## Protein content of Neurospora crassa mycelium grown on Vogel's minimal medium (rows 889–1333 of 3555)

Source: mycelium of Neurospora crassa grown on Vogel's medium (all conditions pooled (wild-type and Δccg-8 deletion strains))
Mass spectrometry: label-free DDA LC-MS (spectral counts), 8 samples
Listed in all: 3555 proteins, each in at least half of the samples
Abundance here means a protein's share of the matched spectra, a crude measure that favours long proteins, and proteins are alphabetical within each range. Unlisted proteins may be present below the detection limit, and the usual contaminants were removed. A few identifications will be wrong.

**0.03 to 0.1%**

| Gene | Protein |
| --- | --- |
| 103E1.170 | Mannose-6-phosphate isomerase |
| 2E4.130 | Regulator of nonsense transcripts 1 homolog |
| alo-1 | Putative D-arabinono-1,4-lactone oxidase |
| arp-4 | Actin-related protein 4 |
| bna1 | 3-hydroxyanthranilate 3,4-dioxygenase |
| camk-4 | Serine/threonine-protein kinase |
| cbs-2 | Putative serine hydroxymethyltransferase, mitochondrial |
| chs-5 | chitin synthase |
| crp-28 | Small ribosomal subunit protein uS12 |
| ena-1 | P-type Na(+) transporter |
| erg-6 | Probable squalene synthase |
| fal-1 | ATP-dependent RNA helicase fal-1 |
| gel-4 | 1,3-beta-glucanosyltransferase |
| get3 | ATPase get3 |
| gh31-3 | Probable alpha/beta-glucosidase agdC |
| gst-1 | Glutathione transferase |
| has-1 | ATP-dependent RNA helicase has-1 |
| hcr-1 | Eukaryotic translation initiation factor 3 subunit J |
| lacc | Laccase |
| lox | L-amino-acid oxidase |
| mek-1 | MAP kinase kinase |
| mig-9 | Pyridoxal reductase |
| mrpl17 | Large ribosomal subunit protein mL46 |
| mrps35 | Small ribosomal subunit protein mS45 |
| NAT10 | RNA cytidine acetyltransferase |
| NCU00209 | Nuclear pore complex protein An-Nup82 |
| NCU00263 | C5a peptidase |
| NCU00273 | Nuclear pore complex subunit Nup192 |
| NCU00476 | UPF0023 family protein |
| NCU00518 | MGS207 protein |
| NCU00633 | N-acetyltransferase domain-containing protein |
| NCU00712 | 3-hydroxy-3-methylglutaryl coenzyme A reductase |
| NCU00770 | ARM repeat-containing protein |
| NCU00847 | 7alpha-cephem-methoxylase P8 chain related protein |
| NCU00867 | Hemerythrin-like domain-containing protein |
| NCU00880 | Phospholipase A-2-activating protein |
| NCU00979 | 60S acidic ribosomal protein P2 |
| NCU01107 | Short-chain dehydrogenase |
| NCU01170 | AMP-dependent synthetase/ligase domain-containing protein |
| NCU01177 | NAD dependent epimerase/dehydratase |
| NCU01183 | GTP-binding protein 1 |
| NCU01190 | DUF410 domain-containing protein |
| NCU01323 | Structural maintenance of chromosomes protein |
| NCU01388 | Alpha-1,2-mannosyltransferase |
| NCU01468 | Translation initiation factor eIF2B subunit delta |
| NCU01751 | ATP-binding cassette protein |
| NCU01753 | Glutathione hydrolase |
| NCU01857 | DEAD/DEAH box RNA helicase |
| NCU01861 | Short chain dehydrogenase/reductase family protein |
| NCU02018 | Short chain dehydrogenase |
| NCU02076 | Eukaryotic translation initiation factor 4E |
| NCU02343 | non-reducing end alpha-L-arabinofuranosidase |
| NCU02424 | DnaJ and TPR domain-containing protein |
| NCU02473 | Nucleoporin Nup44 |
| NCU02479 | Glutamate--ammonia ligase |
| NCU02511 | tRNA (Cytosine-5-)-methyltransferase NCL1 |
| NCU02547 | Thioredoxin-like fold domain-containing protein |
| NCU02572 | 116 kDa U5 small nuclear ribonucleoprotein component |
| NCU02726 | ethanolamine kinase |
| NCU02904 | Alpha/beta hydrolase fold protein |
| NCU03084 | Inosine-uridine preferring nucleoside hydrolase |
| NCU03127 | Urease |
| NCU03283 | 2-keto-4-pentenoate hydratase |
| NCU03303 | TUG ubiquitin-like domain-containing protein |
| NCU03440 | AP-2 complex subunit alpha |
| NCU03548 | Translation initiation factor eIF2B subunit gamma |
| NCU03639 | Lipase |
| NCU03693 | Oxidoreductase |
| NCU03713 | guanosine-diphosphatase |
| NCU03755 | Flavin dependent monooxygenase |
| NCU03859 | MYG1 protein |
| NCU03929 | Acyl-CoA synthetase |
| NCU03948 | Amidohydrolase 3 |
| NCU04051 | GCN20 |
| NCU04137 | Vacuolar protein sorting-associated protein Vps5 |
| NCU04164 | RRM domain-containing protein |
| NCU04166 | Nucleolar GTP-binding protein 2 |
| NCU04187 | Cap binding protein |
| NCU04252 | SNARE docking complex subunit |
| NCU04280 | Aconitate hydratase, mitochondrial |
| NCU04429 | Phosphatidate cytidylyltransferase, mitochondrial |
| NCU04656 | MFS transporter |
| NCU04700 | Uncharacterized protein |
| NCU04768 | Electron transfer flavoprotein-ubiquinone oxidoreductase |
| NCU05027 | Altered inheritance of mitochondria protein 24, mitochondrial |
| NCU05188 | FAD monooxygenase |
| NCU05278 | sterol 22-desaturase |
| NCU05498 | DUF6699 domain-containing protein |
| NCU05680 | Alpha-1,2-mannosyltransferase Kre5 |
| NCU06009 | Oxidoreductase |
| NCU06242 | Lectin family integral membrane protein |
| NCU06254 | 2'-phosphotransferase |
| NCU06301 | CENP-V/GFA domain-containing protein |
| NCU06346 | ACB domain-containing protein |
| NCU06361 | Reticulon-like protein |
| NCU06403 | NCA2-domain-containing protein |
| NCU06541 | Alpha-1,2 mannosyltransferase KTR1 |
| NCU06543 | short-chain 2-methylacyl-CoA dehydrogenase |
| NCU06881 | Succinyl-CoA:3-ketoacid-coenzyme A transferase |
| NCU06970 | ribose-phosphate diphosphokinase |
| NCU07012 | SH3 domain-containing protein |
| NCU07053 | Aldehyde dehydrogenase |
| NCU07069 | Pre-mRNA splicing factor |
| NCU07363 | Uncharacterized protein |
| NCU07415 | Proline iminopeptidase |
| NCU07506 | Fumarylacetoacetate hydrolase, variant |
| NCU07808 | ABM domain-containing protein |
| NCU07866 | Pre-mRNA-splicing factor |
| NCU07874 | Nuclear and cytoplasmic polyadenylated RNA-binding protein pub1 |
| NCU08273 | Plasma membrane channel protein |
| NCU08747 | Monooxygenase |
| NCU08771 | Acetolactate synthase |
| NCU08900 | FMN binding oxidoreductase |
| NCU08931 | thioredoxin-dependent peroxiredoxin |
| NCU08944 | N-acetyltransferase complex ARD1 subunit |
| NCU08956 | MSP domain-containing protein |
| NCU09043 | Caleosin domain-containing protein |
| NCU09090 | Phosphopantothenate-cysteine ligase |
| NCU09191 | Ribosome quality control complex subunit 2 |
| NCU09371 | 6,7-dimethyl-8-ribityllumazine synthase |
| NCU09429 | Flavin-containing monooxygenase |
| NCU09533 | NAD binding Rossmann fold oxidoreductase |
| NCU09579 | Retinol dehydrogenase 12 |
| NCU09659 | 5'-nucleotidase |
| NCU09688 | AP-1 complex subunit mu |
| NCU09711 | Vacuolar import and degradation protein 27 |
| NCU09798 | Aryl-alcohol dehydrogenase |
| NCU11195 | D-isomer specific 2-hydroxyacid dehydrogenase |
| NCU11321 | Ribosomal L1 domain-containing protein 1 |
| NCU11370 | 6-phosphogluconate dehydrogenase 2 |
| NCU11395 | S-(Hydroxymethyl)glutathione dehydrogenase |
| NCU16466 | Nucleic acid-binding protein |
| ncw-4 | Non-anchored cell wall protein 4 |
| nuo14.8 | NADH-ubiquinone oxidoreductase 14.8 kDa subunit |
| nuo17.8 | NADH-ubiquinone oxidoreductase 17.8 kDa subunit, mitochondrial |
| pca-2 | Probable proteasome subunit alpha type-2 |
| pca-3 | Proteasome subunit alpha type |
| pcb-1 | Proteasome subunit beta |
| pph-1 | Serine/threonine-protein phosphatase PP2A catalytic subunit |
| rpl-38 | Large ribosomal subunit protein eL38 |
| rpn-12 | 26S proteasome non-ATPase regulatory subunit 8 |
| rps-29 | Small ribosomal subunit protein uS14 |
| rsm24 | Small ribosomal subunit protein mS35 |
| sec-61 | Protein transport protein SEC61 subunit alpha |
| sod-1 | Superoxide dismutase [Cu-Zn] |
| stt4 | 1-phosphatidylinositol 4-kinase |
| trf-3 | Transcription elongation factor spt5 |
| vtr-7 | Small COPII coat GTPase sar1 |

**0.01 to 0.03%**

| Gene name | Protein name |
| --- | --- |
| 20H10.080 | NADH-ubiquinone oxidoreductase 21.3 kDa subunit |
| ad-7 | Amidophosphoribosyltransferase |
| al-3 | Geranylgeranyl pyrophosphate synthase |
| ala | alanine transaminase |
| asd-1 | Putative rhamnogalacturonase |
| B12J7.040 | Probable acetate kinase |
| B13D24.010 | NADH-ubiquinone oxidoreductase 21.3 kDa subunit |
| B2J23.070 | Acyl-protein thioesterase 1 |
| bli-3 | Protein bli-3 |
| bro-1 | Vacuolar protein-sorting protein bro-1 |
| bud6 | Actin-interacting protein |
| ccr4 | CCR4-Not complex 3'-5'-exoribonuclease subunit Ccr4 |
| cdc28 | Cyclin-dependent kinase 1 |
| clf-1 | Pre-mRNA-splicing factor clf-1 |
| cox-2 | Cytochrome c oxidase subunit 2 |
| crf6-1 | Chromodomain helicase |
| csn-6 | COP9 signalosome complex subunit 6 |
| ctc-1 | FACT complex subunit ctc-1 |
| cul-4 | Ubiquitin ligase subunit CulD |
| cut-1 | HAD-superfamily hydrolase |
| cyn1 | Cyanate hydratase |
| cys-9 | Thioredoxin reductase |
| dim-8 | DNA damage-binding protein 1 |
| dpm | Dolichol-phosphate mannosyltransferase subunit 1 |
| drh-10 | ATP-dependent RNA helicase dhh1 |
| dut-1 | Deoxyuridine 5'-triphosphate nucleotidohydrolase |
| ecd-2 | Early conidial development-2 protein |
| fkr-5 | FK506-binding protein 2 |
| G17A4.170 | NADH-ubiquinone oxidoreductase 19.3 kDa subunit, mitochondrial |
| gch-1 | GTP cyclohydrolase 1 |
| gh13-1 | Alpha-amylase |
| gh76-7 | Mannan endo-1,6-alpha-mannosidase |
| gst-4 | Glutathione S-transferase-4 |
| gtp-14 | Ypt/Rab-type GTPase Rab7 |
| hat-2 | Histone acetyltransferase type B subunit 2 |
| hel-1 | RuvB-like helicase 1 |
| het-c | Glycine rich protein |
| his-7 | 1-(5-phosphoribosyl)-5-[(5-phosphoribosylamino)methylideneamino] imidazole-4-carboxamide isomerase |
| hsp90a | Heat shock protein 90-associated |
| iap-1 | Intermembrane space AAA protease IAP-1 |
| iws-1 | Transcription factor iws-1 |
| mcb | cAMP-dependent protein kinase regulatory subunit |
| mdk-1 | cyclin-dependent kinase |
| mri-1 | Methylthioribose-1-phosphate isomerase |
| mrp-10 | Small ribosomal subunit protein uS10m |
| mrp51 | Small ribosomal subunit protein bS1m |
| mrps28 | Small ribosomal subunit protein uS15m |
| mrps5 | Small ribosomal subunit protein uS5m |
| myo2 | Myosin type-2 heavy chain 2 |
| NCU00030 | Endonuclease |
| NCU00051 | Uncharacterized protein |
| NCU00137 | SsDNA binding protein |
| NCU00293 | NAD(+) diphosphatase |
| NCU00389 | Developmentally regulated GTP-binding protein 1 |
| NCU00397 | SGNH hydrolase-type esterase domain-containing protein |
| NCU00399 | Cell wall protein PhiA |
| NCU00444 | Transcription initiation factor TFIID subunit 14 |
| NCU00465 | Chaperone dnaJ |
| NCU00466 | glutamate--tRNA ligase |
| NCU00472 | Hsp90 chaperone protein kinase-targeting subunit |
| NCU00541 | Uncharacterized protein |
| NCU00644 | ATP synthase subunit G |
| NCU00725 | Epsin-3 |
| NCU00838 | 3-dehydroshikimate dehydratase |
| NCU00879 | Serine-threonine kinase receptor-associated protein |
| NCU01002 | Coatomer subunit epsilon |
| NCU01100 | SEP-domain-containing protein |
| NCU01146 | Signal sequence receptor alpha chain |
| NCU01255 | Mitochondrial dynamin GTPase |
| NCU01327 | M protein repeat protein |
| NCU01419 | Quinone oxidoreductase |
| NCU01454 | Mitochondrial hydrolase |
| NCU01511 | Urease accessory protein ureG |
| NCU01524 | Ribosome biogenesis protein BRX1 |
| NCU01549 | HOOK N-terminal domain-containing protein |
| NCU01612 | RNA helicase |
| NCU01665 | KH domain-containing protein |
| NCU01675 | Ribosomal RNA-processing protein 12 |
| NCU01786 | ribose-phosphate diphosphokinase |
| NCU01795 | Zinc finger containing protein |
| NCU01904 | 2-deoxy-D-gluconate 3-dehydrogenase |
| NCU01906 | GCY protein |
| NCU01918 | Actin-related protein 2/3 complex subunit 4 |
| NCU01981 | Translation factor sui1 |
| NCU02031 | Cytochrome P450 |
| NCU02055 | Uridine nucleosidase Urh1 |
| NCU02064 | MICOS complex subunit |
| NCU02066 | Ribosome assembly protein Noc2 |
| NCU02147 | Ankyrin repeat and zinc finger domain-containing protein 1 |
| NCU02218 | N-acetyltransferase B complex non catalytic subunit |
| NCU02269 | Mitochondrial carnitine/acylcarnitine carrier protein |
| NCU02387 | Nuclear import and export protein Msn5 |
| NCU02475 | Glycine cleavage system P protein |
| NCU02520 | Thioredoxin |
| NCU02533 | DNA-directed RNA polymerase I and III polypeptide |
| NCU02544 | ABC transporter |
| NCU02599 | Endoplasmic reticulum transmembrane protein |
| NCU02624 | Cytochrome P450 51 |
| NCU02634 | Pru domain-containing protein |
| NCU02736 | RRM domain-containing protein |
| NCU02978 | Actin cytoskeleton-regulatory complex protein SLA1 |
| NCU02979 | AMP deaminase |
| NCU03042 | U2 snRNP component prp10 |
| NCU03062 | Formin binding protein |
| NCU03065 | Mitotic control protein dis3 |
| NCU03066 | GTP-binding protein |
| NCU03130 | Uncharacterized protein |
| NCU03155 | Mitochondrial pyruvate carrier |
| NCU03217 | MRS7 family protein |
| NCU03255 | 3-phytase |
| NCU03261 | Splicing factor U2AF 23 kDa subunit |
| NCU03313 | Uncharacterized protein |
| NCU03329 | Uncharacterized protein |
| NCU03368 | HMA domain-containing protein |
| NCU03486 | C3H1-type domain-containing protein |
| NCU03542 | Enoyl-CoA hydratase/isomerase |
| NCU03632 | Protein farnesyltransferase/geranylgeranyltransferase type-1 subunit alpha |
| NCU03637 | CAAX prenyl protease |
| NCU03690 | Importin beta-2 subunit |
| NCU03696 | Nitroreductase |
| NCU03704 | Ubiquitin carboxyl-terminal hydrolase |
| NCU03732 | SIS1 |
| NCU03786 | Serine/threonine-protein phosphatase 2A 56 kDa regulatory subunit |
| NCU03801 | Alkaline phosphatase |
| NCU03882 | Tctex-1 |
| NCU04047 | Srp40 C-terminal domain-containing protein |
| NCU04097 | ABC transporter |
| NCU04115 | Clathrin light chain |
| NCU04129 | Gamma-tocopherol methyltransferase |
| NCU04197 | CipC protein |
| NCU04212 | TPR domain-containing protein |
| NCU04232 | Rho termination factor N-terminal domain-containing protein |
| NCU04238 | Histone H1-binding protein |
| NCU04334 | Chaperonin |
| NCU04344 | Translation initiation factor eIF2B subunit alpha |
| NCU04427 | MHD domain-containing protein |
| NCU04483 | fructose-bisphosphatase |
| NCU04605 | Calcofluor white hypersensitive protein |
| NCU04606 | Pre-mRNA splicing factor, variant |
| NCU04648 | Glutamine-dependent NAD(+) synthetase |
| NCU04676 | Glutathione S-transferase |
| NCU04807 | Universal stress protein family domain-containing protein |
| NCU04857 | 2-hydroxyacid dehydrogenase |
| NCU04904 | S-adenosyl-L-methionine-dependent methyltransferase |
| NCU04909 | S-adenosyl-L-methionine-dependent methyltransferase |
| NCU05196 | Mitochondrial DnaJ chaperone |
| NCU05226 | ABC transporter |
| NCU05234 | GTP-binding protein ryh1 |
| NCU05264 | Pyrimidine 5'-nucleotidase |
| NCU05266 | KH domain-containing protein |
| NCU05285 | C2H2 transcription factor RfeC |
| NCU05305 | DNA-directed RNA polymerases I, II, and III subunit RPABC1 |
| NCU05342 | 3'(2'),5'-bisphosphate nucleotidase |
| NCU05419 | hydroxymethylglutaryl-CoA lyase |
| NCU05513 | RCC1-like domain-containing protein |
| NCU05517 | Mitochondrial genome maintenance protein MGM101 |
| NCU05535 | NAD(P)-binding protein |
| NCU05558 | acetyl-CoA C-acyltransferase |
| NCU05683 | dihydroxy-acid dehydratase |
| NCU05706 | Glutathione S-transferase |
| NCU05778 | Iron-sulfur cluster assembly protein |
| NCU05841 | UMTA |
| NCU05985 | Glycerol-3-phosphate O-acyltransferase |
| NCU06052 | DnaJ domain-containing protein |
| NCU06108 | UPF0135 protein |
| NCU06122 | GTPase activating protein Sar1 |
| NCU06191 | Glutathione synthetase |
| NCU06199 | RNA binding protein Jsn1 |
| NCU06275 | Peroxin 11C |
| NCU06278 | Elongation factor 2 |
| NCU06348 | Inositol-1-monophosphatase |
| NCU06410 | GTP-binding protein YPT52 |
| NCU06416 | Thymine dioxygenase |
| NCU06460 | 3-phytase |
| NCU06540 | Topisomerase II associated protein |
| NCU06643 | Oleate-induced peroxisomal protein |
| NCU06644 | RanBD1 domain-containing protein |
| NCU06700 | Alpha/beta hydrolase |
| NCU06711 | Lysine decarboxylase-like protein |
| NCU06776 | Nuclear envelope protein |
| NCU06781 | 1,3-beta-glucanosyltransferase |
| NCU06876 | Adenosine 5'-monophosphoramidase |
| NCU06877 | CRAL/TRIO domain-containing protein, variant |
| NCU06880 | AhpC/TSA family protein |
| NCU06915 | Uncharacterized protein |
| NCU06968 | Endoplasmic reticulum protein |
| NCU06974 | Histidinol-phosphatase |
| NCU07064 | L-galactonate dehydratase |
| NCU07117 | L-ornithine N(5)-monooxygenase |
| NCU07127 | Dienelactone hydrolase |
| NCU07167 | Isoflavone reductase |
| NCU07263 | Carnitine/acyl carnitine carrier |
| NCU07282 | RNA polymerase II degradation factor 1 |
| NCU07332 | FAD/NAD(P)-binding domain-containing protein |
| NCU07437 | Eukaryotic translation initiation factor 1A |
| NCU07467 | LCCL domain-containing protein |
| NCU07503 | Uncharacterized protein |
| NCU07523 | 1,3-beta glucanase |
| NCU07548 | RRM domain-containing protein |
| NCU07562 | 60S ribosomal protein L43 |
| NCU07585 | precorrin-2 dehydrogenase |
| NCU07666 | DUF1014 domain-containing protein |
| NCU07678 | MOSC domain-containing protein |
| NCU07723 | Norsolorinic acid reductase |
| NCU07746 | F-box domain-containing protein |
| NCU07853 | Uricase |
| NCU07947 | Glycolipid transfer protein HET-C2 |
| NCU07991 | DUF292 domain-containing protein |
| NCU08008 | Adenylyl cyclase-associated protein |
| NCU08009 | DNA replication licensing factor MCM3 |
| NCU08023 | Cytohesin-2 |
| NCU08092 | Nipsnap family protein |
| NCU08132 | alpha-1,3-glucan synthase |
| NCU08275 | Aromatic-L-amino-acid decarboxylase |
| NCU08330 | DJ-1/PfpI domain-containing protein |
| NCU08390 | N-acetyltransferase domain-containing protein |
| NCU08507 | Zinc finger protein zpr1 |
| NCU08518 | RRM domain-containing protein |
| NCU08550 | BTB domain-containing protein |
| NCU08604 | Nucleoporin Nup159/Nup146 N-terminal domain-containing protein |
| NCU08687 | Galactokinase |
| NCU08720 | AA1-like domain-containing protein |
| NCU08739 | Endothiapepsin |
| NCU08743 | Inorganic phosphate transporter |
| NCU08811 | Arf GTPase-activating protein |
| NCU08824 | Molybdopterin binding domain-containing protein |
| NCU08877 | Glycine cleavage system H protein |
| NCU08939 | Mannan polymerase II complex ANP1 subunit |
| NCU08949 | DUF1761-domain-containing protein |
| NCU08951 | H/ACA ribonucleoprotein complex subunit 2 |
| NCU08955 | UBX domain-containing protein |
| NCU08973 | SNARE protein Ykt6 |
| NCU09012 | Multidrug resistance-associated protein 1 |
| NCU09014 | Cleavage and polyadenylation specificity factor subunit 5 |
| NCU09048 | RRM domain-containing protein |
| NCU09058 | Enoyl-CoA hydratase |
| NCU09088 | CREG-like beta-barrel domain-containing protein |
| NCU09109 | 60S ribosomal protein L33 |
| NCU09194 | Nuclease S1 |
| NCU09331 | HMF1 |
| NCU09352 | Far upstream element-binding protein 2 |
| NCU09442 | DUF757 domain-containing protein |
| NCU09532 | L-threo-3-deoxy-hexulosonate aldolase |
| NCU09572 | Actin-related protein 2/3 complex subunit 3 |
| NCU09600 | Dienelactone hydrolase |
| NCU09658 | Uncharacterized protein |
| NCU09696 | Signal recognition particle 54 kDa protein |
| NCU09814 | Nuclear pore complex protein |
| NCU09866 | HECT-type E3 ubiquitin transferase |
| NCU09896 | Adenylyl-sulfate kinase |
| NCU09980 | DUF255 domain-containing protein |
| NCU10360 | Kelch domain-containing protein |
| NCU10498 | 60S ribosomal protein L35 |
| NCU10852 | Beta-hexosaminidase |
| NCU11102 | SCJ1 |
| NCU11248 | Dolichyl-diphosphooligosaccharide--protein glycosyltransferase subunit 2 |
| NCU11297 | Very-long-chain 3-oxoacyl-CoA reductase |
| NCU11324 | PX domain-containing protein |
| NCU11357 | Pre-mRNA-processing factor 19 |
| NCU12152 | NmrA-like domain-containing protein |
| NCU16698 | Twinfilin-1 |
| ndi-1 | Pyridine nucleotide-disulfide oxidoreductase |
| nic-3 | Kynurenine 3-monooxygenase |
| nit-3 | Nitrate reductase [NADPH] |
| ntf2 | Nuclear transport factor 2 |
| nuo-24 | NADH-ubiquinone oxidoreductase 24 kDa subunit, mitochondrial |
| nuo21.3c | NADH-ubiquinone oxidoreductase 23 kDa subunit, mitochondrial |
| pan-4 | Pantoate--beta-alanine ligase |
| pbn1 | Protein pbn1 |
| pdx-2 | glutaminase |
| pex-6 | Peroxisomal ATPase PEX6 |
| prk-2 | Protein kinase Yak1 |
| prm-3 | Protein arginine methyltransferase RmtB |
| qcr7 | Cytochrome b-c1 complex subunit 7 |
| rac-1 | Small GTPase RAC |
| rad23 | UV excision repair protein RAD23 |
| rbg-5 | U3 small nucleolar RNA-associated protein 10 |
| rml2 | Large ribosomal subunit protein uL2m |
| rps-28 | Small ribosomal subunit protein eS28 |
| rsm23 | Small ribosomal subunit protein mS29 |
| rsm7 | Small ribosomal subunit protein uS7m |
| so | Fso1 |
| ssp-1 | Peptidyl-prolyl cis-trans isomerase ssp-1 |
| stk-10 | non-specific serine/threonine protein kinase |
| stk-31 | non-specific serine/threonine protein kinase |
| stk-48 | Protein-serine/threonine kinase |
| syn-2 | Syntaxin 2 |
| ti | dolichyl-diphosphooligosaccharide--protein glycotransferase |
| tif-6 | Eukaryotic translation initiation factor 6 |
| tpm | Tropomyosin |
| vac8 | Vacuolar protein 8 |
| vib-1 | Transcription factor vib-1 |
| vma-8 | V-type proton ATPase subunit D |
| vsp-1 | Sorting nexin mvp1 |
| vsp-5 | Sorting nexin-4 |
| yop-1 | Protein yop-1 |
| ytm1 | Ribosome biogenesis protein ytm1 |